Title: Small molecules identified in cooked maple-flavoured oatmeal by LC-MS/MS

Cooked maple-flavoured oatmeal was extracted with ethanol and analysed by reverse-phase liquid chromatography with tandem mass spectrometry in positive ion mode as part of a broad food survey. Compounds were named by matching fragmentation spectra to libraries.

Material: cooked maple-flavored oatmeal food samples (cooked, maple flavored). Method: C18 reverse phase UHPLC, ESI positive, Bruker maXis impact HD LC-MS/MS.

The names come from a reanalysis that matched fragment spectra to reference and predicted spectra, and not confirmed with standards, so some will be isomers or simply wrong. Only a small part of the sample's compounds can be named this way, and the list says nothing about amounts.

• Glycerophosphocholine
• Pyridoxine
• Riboflavin
• Sinapine
• Tryptophan

Pyridoxine and riboflavin are B vitamins often added to fortified instant cereals.